## Naa10, N-terminal amino-acid N(alpha)-acetyltransferase NatA in Rattus norvegicus

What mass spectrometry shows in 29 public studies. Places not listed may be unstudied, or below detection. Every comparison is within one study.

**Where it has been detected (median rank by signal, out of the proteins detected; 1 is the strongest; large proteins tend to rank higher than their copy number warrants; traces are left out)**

- cultured neuronal cells — rank 1100 of 6300 (1 study)
- INS-1E cells — rank 1900 of 10000 (1 study)
- heart primordium — rank 1700 of 7200 (1 study)
- INS-1 cells — rank 1500 of 5000 (1 study)
- primitive heart tube — rank 1900 of 7100 (1 study)
- RCS cells — rank 1400 of 3400 (1 study)
- R28 cells — rank 1900 of 4200 (1 study)
- left ventricle — rank 2200 of 5400 (1 study)
- right ventricle — rank 2500 of 5300 (1 study)
- bone marrow mesenchymal stromal cells — rank 2900 of 7300 (1 study)
- right atrium — rank 2600 of 5700 (1 study)
- PC12 cells — rank 2100 of 3700 (2 studies)
- neurointermediate lobe of pituitary — rank 3100 of 7400 (2 studies, 2500 to 3600)
- left atrium — rank 2800 of 5600 (1 study)
- submandibular gland — rank 2500 of 4700 (1 study)
- atrial cardiomyocytes — rank 2600 of 4400 (1 study)
- cardiomyocytes — rank 2700 of 4700 (2 studies, 1900 to 3500)
- medial amygdala — rank 2700 of 4500 (1 study)
- cortical neurons — rank 2700 of 4700 (1 study)
- medial prefrontal cortex — rank 2700 of 4500 (1 study)
- hippocampus — rank 4100 of 8500 (2 studies, 3800 to 4500)
- nucleus accumbens — rank 3500 of 5900 (2 studies, 2600 to 4400)
- spinal cord — rank 3800 of 6900 (2 studies, 3500 to 4100)
- heart — rank 3600 of 6400 (3 studies, 930 to 4100)
- kidney — rank 4000 of 7600 (2 studies, 3100 to 5000)

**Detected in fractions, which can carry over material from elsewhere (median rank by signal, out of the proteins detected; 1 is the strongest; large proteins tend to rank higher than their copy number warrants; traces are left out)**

- INS-1E cells, cytoplasm — rank 940 of 6800 (1 study)

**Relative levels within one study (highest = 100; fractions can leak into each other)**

- fractions of INS-1E cells: cytoplasm 100, whole 33, membranes 8, nucleus 3

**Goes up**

- membrane-enriched fraction of rat L6 myoblast cell line differentiated into myotubes; 3 days of differentiation vs undifferentiated myoblasts: 1.3-fold (n=3)
- membrane-enriched fraction of rat L6 myoblast cell line differentiated into myotubes; 7-day myotubes vs undifferentiated myoblasts: 1.5-fold (n=3)

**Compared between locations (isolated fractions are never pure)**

- Rattus norvegicus INS-1E cells; cytoplasm vs total lysate: 2.2-fold higher (n=3)
- Rattus norvegicus INS-1E cells; membrane fraction vs total lysate: 4.5-fold lower (n=3)
- Rattus norvegicus INS-1E cells; nucleus vs total lysate: 10-fold lower (n=3)
- heart tissue of rats; left atrium vs left ventricle: 1.7-fold lower (n=3)